**Compounds identified in a raw galia melon (Cucumis melo) ethanol extract by LC-MS/MS**

Raw galia melon, a netted muskmelon cultivar, was extracted with ethanol and profiled by reversed-phase LC-MS/MS in positive ion mode. Compounds were named by spectral library matching, so most of the fruit's metabolites are not captured.

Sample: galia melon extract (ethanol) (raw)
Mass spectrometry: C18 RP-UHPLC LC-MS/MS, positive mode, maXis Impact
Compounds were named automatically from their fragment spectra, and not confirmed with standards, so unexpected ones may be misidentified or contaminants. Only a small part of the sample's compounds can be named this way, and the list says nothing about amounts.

Citrulline
N-Acetyltryptophan
Tryptophan

Citrulline, a non-protein amino acid of the urea cycle, is characteristically abundant in fruits of the gourd family such as melons and watermelon.